== tal Transaldolase, Mycobacterium tuberculosis ==

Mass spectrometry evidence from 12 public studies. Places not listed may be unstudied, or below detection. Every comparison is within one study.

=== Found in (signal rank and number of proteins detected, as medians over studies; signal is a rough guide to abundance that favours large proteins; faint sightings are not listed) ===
- cultured cells  #190 of 2000 (11 studies, middle half 150 to 410)

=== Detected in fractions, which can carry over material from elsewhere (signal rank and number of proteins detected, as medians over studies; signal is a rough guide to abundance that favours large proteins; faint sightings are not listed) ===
- cultured cells, culture medium  #81 of 780 (1 study)

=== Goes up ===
- acid stress pH 4.5 vs pH 6.5, in culture filtrate of Mycobacterium tuberculosis clinical isolate S169 cultures: 2.2× (n=3)